Lipids of mouse gastric corpus tissue, positive-mode LC-MS

Whole tissue from the gastric corpus, the body of the mouse stomach, was dissected, rinsed and flash-frozen for untargeted lipidomics. The corpus glands contain acid-secreting parietal cells and pepsinogen-secreting chief cells. Positive-mode electrospray favours choline-containing lipids.

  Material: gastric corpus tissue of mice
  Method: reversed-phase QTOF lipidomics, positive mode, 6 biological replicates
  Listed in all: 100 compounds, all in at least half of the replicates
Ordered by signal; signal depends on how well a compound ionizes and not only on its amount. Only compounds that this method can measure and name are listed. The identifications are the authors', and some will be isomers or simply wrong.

rank	compound
1	PC 36:3
2	SM 34:1;O2
3	PC P-34:2 or PC O-34:3
4	LPC 16:0
5	PC 36:2
6	PC P-36:4 or PC O-36:5
7	LPC 18:0
8	PC 32:0
9	SM 42:2;O2
10	PC P-34:1 or PC O-34:2
11	PC 38:6
12	PE P-36:4 or PE O-36:5
13	PC 36:4
14	PC 38:5
15	LPC 18:1
16	PC 32:1
17	PC O-32:1
18	LPC P-16:0 or LPC O-16:1
19	PC P-36:3 or PC O-36:4
20	SM 36:1;O2
21	SM 38:1;O2
22	SM 42:3;O2
23	PC 30:0
24	PC 40:7
25	PC 40:6
26	PC 36:5
27	LPC O-16:0
28	LPC 18:2
29	SM 36:2;O2
30	PC 34:3
31	PE 38:6
32	PC 40:5
33	PC O-32:0
34	CAR 16:0
35	PC 34:2
36	SM 34:2;O2
37	PE O-38:5
38	PC 37:4
39	PC 40:8
40	PC 35:2
41	CAR 18:0
42	PC O-38:5
43	SM 40:2;O2
44	PC 32:2
45	SM 39:1;O2
46	SM 34:0
47	CAR 18:1
48	PC 33:1
49	LPC 20:1
50	SM 38:2;O2
51	PC 33:2
52	LPC 20:2
53	CAR 18:2
54	TG 54:6
55	PC 31:0
56	LPC 20:0
57	SM 41:2;O2
58	SM 33:1;O2
59	PC 34:4
60	PC 35:4
61	PC 35:3
62	Cer 42:2;O2
63	TG 60:2
64	TG 52:5
65	Cholesterol
66	LPC 16:1
67	TG 58:1
68	TG 56:1
69	PC 37:3
70	SM 36:0;O2
71	SM 32:1;O2
72	PC 42:6
73	PC O-40:6 or PC P-40:5
74	PC 37:2
75	TG 52:6
76	TG 56:8
77	PC O-40:7
78	PC 38:7
79	LPC 20:4
80	LPC 15:0
81	Cer 42:1;O2
82	TG 56:4
83	TG 56:7
84	LPC 22:4
85	PC 30:1
86	TG 46:0
87	TG 56:6
88	PC 42:5
89	LPC 14:0
90	LPC 20:3
91	LPC 22:6
92	PC 36:6
93	LPC P-18:0 or LPC O-18:1
94	PC 37:6
95	PC 28:0
96	TG 46:3
97	LPC 18:3
98	LPC 17:1
99	LacCer 18:1;O2/16:0
100	SM 32:2;O2

Phosphatidylcholines and sphingomyelin SM 34:1;O2 dominate the list. Lysophosphatidylcholines are also prominent, with LPC 16:0 and LPC 18:0 near the top. Lysophospholipids can also be produced by phospholipase activity during tissue handling.